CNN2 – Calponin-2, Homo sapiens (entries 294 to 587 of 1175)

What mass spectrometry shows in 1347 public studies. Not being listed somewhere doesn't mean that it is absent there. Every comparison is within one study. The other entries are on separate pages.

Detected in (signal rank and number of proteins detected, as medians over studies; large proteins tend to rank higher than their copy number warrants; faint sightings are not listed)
* KYSE-270 cells | rank 910 of 8300 (1 study)
* NIH:OVCAR-3 cells | rank 700 of 4900 (1 study)
* LS174T cells | rank 690 of 4700 (2 studies, 590 to 780)
* Burkitt lymphoma tumor | rank 700 of 4900 (1 study)
* SK-N-BE(2) cells | rank 870 of 7600 (1 study)
* U937 cells | rank 740 of 5400 (6 studies, 450 to 1000)
* urinary bladder | rank 680 of 4600 (1 study)
* bone marrow stromal stem cells | rank 620 of 3700 (1 study)
* triple-negative breast cancer cells | rank 480 of 2300 (1 study)
* THP-1 macrophages | rank 710 of 4900 (9 studies, middle half 660 to 810)
* HK-2 cells | rank 690 of 4600 (2 studies, 580 to 800)
* D283 Med cells | rank 1000 of 9600 (1 study)
* epidermis of skin equivalent | rank 620 of 3700 (1 study)
* trophoblast stem cells | rank 740 of 5200 (2 studies, 730 to 740)
* PEER cells | rank 590 of 3400 (1 study)
* aortic smooth muscle cells | rank 740 of 5300 (1 study)
* SUM159PT cells | rank 770 of 5600 (6 studies, 440 to 970)
* gingiva | rank 390 of 1400 (1 study)
* glomeruli | rank 640 of 3800 (2 studies, 570 to 710)
* HMEC-1 cells | rank 600 of 3300 (1 study)
* Ishikawa cells | rank 760 of 5400 (2 studies, 500 to 1000)
* SW620 cells | rank 730 of 5000 (6 studies, 510 to 1200)
* nasal epithelium ALI culture | rank 680 of 4300 (1 study)
* hepatocyte-like cells | rank 600 of 3300 (1 study)
* Capan-2 cells | rank 510 of 2400 (3 studies, 500 to 770)
* prostate cancer cells | rank 880 of 7100 (3 studies, 830 to 1300)
* SU.86.86 cells | rank 940 of 7900 (1 study)
* THP-1 macrophages (Homo sapiens with Vaccinia virus) | rank 900 of 7200 (1 study)
* Panc-1 cells | rank 790 of 5600 (8 studies, middle half 540 to 990)
* MOLT-16 cells | rank 610 of 3400 (1 study)
* pancreatic ductal adenocarcinoma xenograft (Homo sapiens with Mus musculus) | rank 560 of 2800 (1 study)
* liver sinusoidal endothelial cells | rank 880 of 6800 (1 study)
* H441 cells | rank 920 of 7600 (3 studies, 700 to 1900)
* breast cell lines | rank 520 of 2300 (1 study)
* U2OS cells | rank 770 of 5200 (18 studies, middle half 550 to 1200)
* ovarian clear cell carcinoma cells | rank 840 of 6100 (1 study)
* HaCaT cells (Homo sapiens with Human alphaherpesvirus 1) | rank 810 of 5800 (1 study)
* oral squamous cell carcinoma | rank 720 of 4600 (1 study)
* NCI-H1975 cells | rank 800 of 5500 (2 studies, 700 to 900)
* ABC-1 cells | rank 620 of 3300 (1 study)
* trophectoderm stem cells | rank 590 of 3000 (1 study)
* MCF7 and T47D cells | rank 930 of 7400 (1 study)
* 1321N1 cells | rank 1100 of 11000 (1 study)
* C1R cells | rank 520 of 2200 (1 study)
* Huh7 cells (Homo sapiens with Zika virus) | rank 460 of 1800 (1 study)
* osteosarcoma cells | rank 930 of 7100 (1 study)
* IGROV1 cells | rank 800 of 5200 (1 study)
* iPSC-derived neuronal cells | rank 970 of 7600 (1 study)
* AC16 cells | rank 890 of 6500 (2 studies, 770 to 1000)
* MCF10A cells | rank 750 of 4500 (10 studies, middle half 540 to 960)
* SK-OV-3 cells | rank 650 of 3400 (6 studies, 210 to 1500)
* microglia | rank 950 of 7200 (1 study)
* mammary epithelial and breast cancer cell lines | rank 730 of 4300 (1 study)
* skull | rank 800 of 5100 (1 study)
* giant cell tumor of bone cells | rank 940 of 7000 (1 study)
* P12-ICHIKAWA cells | rank 650 of 3300 (1 study)
* glioblastoma stem cells | rank 660 of 3400 (1 study)
* A431 cells | rank 890 of 6200 (4 studies, 380 to 1400)
* B-ALL cells | rank 490 of 1800 (1 study)
* HFF-1 cells (Homo sapiens with Human betaherpesvirus 5) | rank 810 of 5100 (1 study)
* liver metastasis | rank 960 of 7000 (1 study)
* aortic endothelial cells | rank 900 of 6100 (2 studies, 710 to 1100)
* bone marrow leukemic blasts | rank 530 of 2200 (1 study)
* KARPAS-45 cells | rank 670 of 3400 (1 study)
* peripheral blood AML blasts | rank 860 of 5500 (1 study)
* honeycomb cyst airway | rank 690 of 3500 (1 study)
* AML cells | rank 900 of 6000 (3 studies, 790 to 970)
* MDA-MB-231 cells | rank 750 of 4200 (39 studies, middle half 580 to 1100)
* HFE cells | rank 480 of 1700 (1 study)
* monocytes | rank 630 of 2900 (4 studies, 300 to 890)
* MDA-MB-468 cells | rank 880 of 5600 (5 studies, 440 to 1200)
* lung tumor | rank 810 of 4700 (5 studies, 360 to 940)
* SW48 cells | rank 690 of 3400 (1 study)
* teratoma | rank 690 of 3400 (1 study)
* HFFF2 cells (Homo sapiens with Human betaherpesvirus 5) | rank 980 of 6800 (1 study)
* ECRF24 cells | rank 680 of 3300 (1 study)
* pericytes | rank 960 of 6500 (1 study)
* colorectal adenoma | rank 860 of 5200 (2 studies, 520 to 1200)
* HEL cells | rank 890 of 5500 (1 study)
* jejunal enteroids | rank 990 of 6700 (1 study)
* SUIT-2 cells | rank 580 of 2300 (2 studies, 500 to 660)
* SF188 cells | rank 630 of 2800 (1 study)
* mural thrombus | rank 500 of 1700 (1 study)
* UT-7 cells | rank 930 of 5900 (1 study)
* HCT116 cells | rank 860 of 5100 (34 studies, middle half 720 to 1200)
* U251 cells | rank 900 of 5400 (3 studies, 860 to 1500)
* leukemic stem/progenitor cells | rank 1100 of 7800 (1 study)
* cultured cancer cells | rank 1100 of 8300 (1 study)
* ovarian carcinoma | rank 810 of 4400 (1 study)
* neurons | rank 930 of 5800 (1 study)
* AsPC-1 cells | rank 770 of 4000 (3 studies, 560 to 890)
* tumor interstitial fluid | rank 580 of 2200 (1 study)
* bladder cancer cell lines | rank 860 of 4900 (1 study)
* iPS cells | rank 720 of 3400 (5 studies, 260 to 1100)
* Huh7 cells | rank 1000 of 6500 (14 studies, middle half 430 to 1200)
* THP-1 cells (Homo sapiens with Semliki Forest virus) | rank 870 of 4900 (1 study)
* fibroblastic foci | rank 550 of 2000 (2 studies, 390 to 720)
* ACH-3P cells | rank 630 of 2600 (1 study)
* RC-K8 cells | rank 1100 of 7800 (1 study)
* kidney organoids | rank 780 of 3800 (2 studies, 740 to 820)
* metastatic pancreatic ductal adenocarcinoma tumor | rank 1000 of 7000 (1 study)
* neural stem cell spheroids | rank 650 of 2600 (1 study)
* drain fluid | rank 480 of 1500 (1 study)
* NCI-H1568 cells | rank 1100 of 7200 (1 study)
* MIA PaCa-2 cells | rank 910 of 5200 (12 studies, middle half 570 to 1400)
* Calu-3 cells | rank 1100 of 7400 (2 studies, 1000 to 1200)
* HaCaT cells | rank 640 of 2500 (9 studies, middle half 510 to 730)
* Caki-1 cells | rank 600 of 2200 (3 studies, 410 to 850)
* surgical drain fluid | rank 530 of 1700 (1 study)
* MDA-MB-231-LM2 cells | rank 960 of 5600 (1 study)
* MM6 cells | rank 990 of 5900 (1 study)
* esophageal epithelium | rank 640 of 2500 (1 study)
* intestinal epithelial cell monolayers | rank 950 of 5500 (1 study)
* MKN cells | rank 610 of 2200 (1 study)
* H1299 cells | rank 1100 of 7300 (3 studies, 640 to 1500)
* bone marrow plasma cells | rank 910 of 4900 (2 studies, 870 to 950)
* BT-20 cells | rank 1000 of 6000 (2 studies, 480 to 1500)
* LP-1 cells | rank 1200 of 8100 (1 study)
* endometrium | rank 820 of 4000 (1 study)
* LM3 cells | rank 950 of 5300 (1 study)
* lymphoblastoid cells | rank 790 of 3600 (2 studies, 740 to 830)
* SK-N-SH cells (Homo sapiens with West Nile virus) | rank 740 of 3200 (1 study)
* Merkel cell carcinoma xenograft tumor (Homo sapiens with Mus musculus) | rank 1400 of 11000 (1 study)
* OKF6/TERT1 cells | rank 840 of 4100 (1 study)
* pancreatic cancer cell lines | rank 780 of 3500 (1 study)
* nasal secretions | rank 490 of 1400 (1 study)
* NLF cells | rank 790 of 3600 (1 study)
* Huh7 cells (Homo sapiens with Severe acute respiratory syndrome coronavirus 2) | rank 1000 of 5900 (2 studies, 900 to 1100)
* lung adenocarcinoma cells | rank 1100 of 7100 (2 studies, 1100 to 1200)
* SK-N-SH cells | rank 760 of 3300 (1 study)
* gingival crevicular fluid | rank 390 of 880 (1 study)
* iPSC-derived cardiac cells | rank 1100 of 6800 (1 study)
* SKOV3-IP1 cells | rank 1100 of 6300 (1 study)
* 143B cells | rank 900 of 4500 (1 study)
* Mono-Mac-6 cells | rank 1000 of 6000 (1 study)
* RD cells | rank 1200 of 7700 (2 studies, 500 to 1900)
* SK-N-SH cells (Homo sapiens with Japanese encephalitis virus) | rank 760 of 3200 (1 study)
* enteroids | rank 1100 of 6300 (1 study)
* skin tumor | rank 1100 of 6500 (1 study)
* JHOC-5 cells | rank 1100 of 6900 (2 studies, 920 to 1400)
* PL45 cells | rank 690 of 2500 (1 study)
* A549 cells | rank 1100 of 6200 (28 studies, middle half 780 to 1600)
* BT-549 cells | rank 1100 of 5900 (4 studies, 540 to 3100)
* brain microvascular endothelial cells | rank 970 of 4900 (5 studies, 800 to 1200)
* anterior lens capsule | rank 1000 of 5500 (1 study)
* hCMEC/D3 cells | rank 1000 of 5500 (2 studies, 750 to 1300)
* fibroblasts (Homo sapiens with Human betaherpesvirus 5) | rank 1200 of 6900 (1 study)
* Tig120 fibroblasts | rank 830 of 3500 (1 study)
* cortex-derived Silk-Ovarioids | rank 340 of 580 (1 study)
* Huh7 cells (Homo sapiens with SARS coronavirus) | rank 1100 of 6500 (1 study)
* H4 cells | rank 1000 of 5100 (1 study)
* Hs 578T cells | rank 1100 of 5600 (2 studies, 860 to 1300)
* thrombus | rank 690 of 2300 (1 study)
* glioblastoma cells | rank 1200 of 6400 (5 studies, 640 to 2600)
* K562 cells | rank 1100 of 6000 (22 studies, middle half 860 to 1300)
* jejunal enterocytes | rank 1100 of 6200 (1 study)
* pelvis | rank 1100 of 5400 (1 study)
* appendix | rank 650 of 2000 (1 study)
* aortic valve | rank 900 of 3800 (1 study)
* PL-21 cells | rank 1100 of 5700 (1 study)
* proximal tubular epithelial cells | rank 1200 of 6400 (1 study)
* T2 cells | rank 1000 of 4700 (1 study)
* DKFZ-BT66 cells | rank 1100 of 5700 (1 study)
* patient-derived tumoroids | rank 1200 of 6600 (1 study)
* limbal epithelial stem cells | rank 940 of 4100 (1 study)
* ovary | rank 880 of 3600 (2 studies, 740 to 1000)
* medulla-derived Silk-Ovarioids | rank 350 of 580 (1 study)
* A549-hACE2 cells (Homo sapiens with Severe acute respiratory syndrome coronavirus 2) | rank 1200 of 6700 (1 study)
* SGBS preadipocytes | rank 750 of 2600 (1 study)
* LN-18 cells | rank 700 of 2300 (1 study)
* OVCAR-8 cells | rank 1200 of 6000 (3 studies, 650 to 1200)
* JJN-3 cells | rank 1400 of 8400 (1 study)
* Kasumi-1 cells | rank 1000 of 4500 (3 studies, 860 to 1800)
* bone marrow-derived mesenchymal stromal cells | rank 380 of 650 (1 study)
* CFPAC-1 cells | rank 700 of 2200 (2 studies, 640 to 760)
* Huh1 cells | rank 1200 of 5900 (2 studies, 560 to 1700)
* induced hepatocytes | rank 1200 of 5900 (1 study)
* prostate | rank 760 of 2500 (3 studies, 750 to 2200)
* BxPC-3 cells | rank 810 of 2800 (4 studies, 150 to 1300)
* pancreatic ductal adenocarcinoma cells | rank 580 of 1400 (1 study)
* A549 cells (Homo sapiens with Severe acute respiratory syndrome coronavirus 2) | rank 970 of 4100 (4 studies, 620 to 1500)
* HepG2 cells | rank 1200 of 5800 (21 studies, middle half 760 to 1700)
* 2102Ep cells | rank 860 of 3200 (1 study)
* RKO cells | rank 1100 of 5200 (9 studies, middle half 890 to 1500)
* T47D cells | rank 1000 of 4300 (8 studies, middle half 860 to 1500)
* lymph node | rank 690 of 2000 (1 study)
* KG-1 cells | rank 1200 of 6000 (1 study)
* outer foreskin | rank 380 of 600 (1 study)
* A549 cells (Homo sapiens with Influenza B virus) | rank 1100 of 5300 (1 study)
* gastric cancer cell lines | rank 1300 of 7500 (1 study)
* 786-O cells | rank 670 of 1900 (2 studies, 230 to 1100)
* SK-MEL-2 cells | rank 1300 of 6600 (1 study)
* A549 cells (Homo sapiens with Human adenovirus C serotype 5) | rank 1200 of 5600 (1 study)
* colon submucosa/wall | rank 850 of 3000 (1 study)
* NCI-H660 cells | rank 1500 of 9500 (1 study)
* bronchoalveolar lavage fluid | rank 690 of 2000 (3 studies, 680 to 1000)
* JeKo-1 cells | rank 1200 of 5500 (1 study)
* A549-hACE2 cells | rank 1300 of 6700 (1 study)
* induced neurons | rank 1200 of 5900 (5 studies, 1000 to 1700)
* U-87 MG cells | rank 1300 of 7400 (3 studies, 1200 to 2000)
* breast | rank 800 of 2600 (5 studies, 690 to 880)
* maternal-fetal contact region | rank 550 of 1200 (1 study)
* WM-266-4 cells | rank 780 of 2500 (1 study)
* circulating osteoprogenitor cells | rank 840 of 2900 (1 study)
* mitral valve | rank 860 of 3000 (1 study)
* placental villi (Homo sapiens with Zika virus) | rank 900 of 3200 (1 study)
* inner foreskin | rank 380 of 580 (1 study)
* SIG-M5 cells | rank 1200 of 5800 (1 study)
* GAMG cells | rank 1300 of 7000 (2 studies, 1200 to 1400)
* ME-1 cells | rank 1200 of 5800 (1 study)
* PSN1 cells | rank 1500 of 8900 (1 study)
* SET-2 cells | rank 1200 of 5900 (1 study)
* QH cells | rank 950 of 3500 (1 study)
* epidermis | rank 690 of 1900 (1 study)
* epithelial cells | rank 860 of 2900 (1 study)
* KBM-7 cells | rank 1400 of 7500 (1 study)
* iPSC-derived podocytes | rank 940 of 3400 (1 study)
* nasal mucosa | rank 1000 of 4000 (1 study)
* monocyte-derived macrophages | rank 1100 of 4300 (9 studies, middle half 910 to 1300)
* iPSC-derived neural stem cells | rank 630 of 1500 (1 study)
* saliva | rank 490 of 900 (3 studies, 270 to 680)
* melanoma | rank 1400 of 7300 (3 studies, 1100 to 4000)
* EGI-1 cells | rank 1300 of 5800 (1 study)
* metastatic tumor | rank 750 of 2100 (1 study)
* Caki-2 cells | rank 750 of 2100 (2 studies, 600 to 910)
* CuFi-5 cells | rank 1000 of 3700 (1 study)
* OE33 cells | rank 1100 of 4600 (2 studies, 940 to 1300)
* pelvis bone marrow | rank 1200 of 5500 (1 study)
* monocytes (Homo sapiens with Zika virus) | rank 900 of 2800 (1 study)
* OV231 cells | rank 1400 of 7200 (1 study)
* OCI-AML5 cells | rank 1300 of 5900 (1 study)
* epidermal keratinocytes | rank 850 of 2600 (2 studies, 160 to 1600)
* Huh7 cells (Homo sapiens with Dengue virus) | rank 720 of 1800 (1 study)
* esophagus | rank 890 of 2800 (6 studies, 770 to 1700)
* breast tumor | rank 1100 of 4100 (7 studies, 480 to 2200)
* SK-MEL-239 cells | rank 1200 of 4700 (1 study)
* GP2d cells | rank 1300 of 6200 (1 study)
* primary hepatocytes | rank 1200 of 4900 (3 studies, 1100 to 1200)
* NCI-H838 cells | rank 970 of 3100 (1 study)
* blood plasma | rank 510 of 870 (2 studies, 350 to 660)
* kidney tubulointerstitium | rank 1400 of 6800 (1 study)
* iPSC-derived microglia | rank 1200 of 4800 (4 studies, 800 to 1400)
* brainstem organoids | rank 950 of 3000 (1 study)
* skin-derived mast cells | rank 1100 of 4100 (1 study)
* hepatic progenitor cells | rank 1000 of 3400 (1 study)
* placental villi | rank 1000 of 3200 (1 study)
* kidney cortex | rank 990 of 3100 (3 studies, 390 to 1100)
* PC-3 cells | rank 1400 of 6400 (9 studies, middle half 1100 to 1500)
* T-ALL cells | rank 1200 of 4800 (2 studies, 950 to 1500)
* PLB-985 cells | rank 1400 of 5900 (1 study)
* VL-17A cells | rank 1400 of 6100 (1 study)
* MO3.13 cells | rank 800 of 2000 (3 studies, 710 to 900)
* NCM460 cells | rank 660 of 1300 (1 study)
* synovial membrane | rank 1500 of 7000 (1 study)
* air-liquid interface bronchial epithelial cultures (Homo sapiens with Rhinovirus C) | rank 790 of 1900 (1 study)
* H1688 cells | rank 850 of 2200 (1 study)
* wound fluid | rank 500 of 750 (1 study)
* peripheral blood leukocytes | rank 1200 of 4100 (1 study)
* macrophages | rank 1100 of 3900 (1 study)
* PEO1 cells | rank 1500 of 6300 (1 study)
* DKFZ-BT40 cells | rank 1400 of 5600 (1 study)
* SNU-475 cells | rank 590 of 1000 (1 study)
* retinal pigment epithelium | rank 1600 of 7100 (1 study)
* choroid plexus organoids | rank 1500 of 6300 (1 study)
* cortical neurons | rank 860 of 2200 (1 study)
* CD34+ bone marrow cells | rank 1200 of 4100 (1 study)
* colon | rank 1200 of 4400 (6 studies, 520 to 1500)
* iPSC-derived macrophages | rank 1300 of 4500 (4 studies, 740 to 2300)
* embryo | rank 650 of 1200 (1 study)
* KM12 cells | rank 1400 of 5500 (2 studies, 940 to 1900)
* gastric tumor tissue immune cells | rank 770 of 1600 (1 study)
* Ramos cells | rank 1300 of 4500 (5 studies, 660 to 1500)
* OE19 cells | rank 1100 of 3200 (1 study)
* sonicate fluid | rank 1000 of 2700 (1 study)
* intestinal organoid monolayers (Homo sapiens with microbial community) | rank 1500 of 6300 (1 study)
* KM12C cells | rank 1600 of 6800 (1 study)
* RS4;11 cells | rank 1500 of 5800 (1 study)
* Huh7 cells (Homo sapiens with MERS coronavirus) | rank 1600 of 6900 (1 study)
* OCI-AML3 cells | rank 1300 of 4300 (3 studies, 740 to 1700)
* MDA-MB-436 cells | rank 780 of 1600 (1 study)
* 3D bone model | rank 1100 of 3300 (1 study)
* sputum | rank 930 of 2200 (2 studies, 880 to 980)
* SH-SY5Y cells | rank 1700 of 7500 (9 studies, middle half 1300 to 2100)
* cerebral organoids | rank 1500 of 5700 (8 studies, middle half 990 to 2000)
* skin | rank 1200 of 3400 (10 studies, middle half 880 to 1400)
* glomerulus | rank 860 of 1800 (4 studies, 510 to 970)
* SUP-T1 cells | rank 1100 of 3100 (1 study)
* SK-MEL-28 cells | rank 2100 of 11000 (1 study)
* gastric tumor stroma | rank 790 of 1500 (1 study)
* NCI-H292 cells | rank 910 of 2000 (1 study)
* intermediate monocytes | rank 1300 of 4100 (1 study)
* MEL202 R625G-DEG cells | rank 1800 of 7900 (1 study)
* HFF cells infected with parasites (Toxoplasma gondii with Homo sapiens) | rank 1300 of 4000 (1 study)
* kidney tubules | rank 1400 of 5000 (1 study)